Title: TAL – Solyc11g033288.1.1 Transaldolase (AHRD V3.3 *** Q7XJH9_SOLLC), Solanum lycopersicum [Q7XJH9]

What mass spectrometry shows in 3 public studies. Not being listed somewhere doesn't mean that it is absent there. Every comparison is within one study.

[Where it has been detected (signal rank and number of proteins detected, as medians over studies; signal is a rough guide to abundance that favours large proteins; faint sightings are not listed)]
pollen [rank 460 of 2800 (1 study)]
stamen [rank 400 of 2100 (1 study)]

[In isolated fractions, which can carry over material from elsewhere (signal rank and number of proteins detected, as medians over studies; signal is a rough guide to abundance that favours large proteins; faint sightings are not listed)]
phloem exudate [rank 220 of 1900 (1 study)]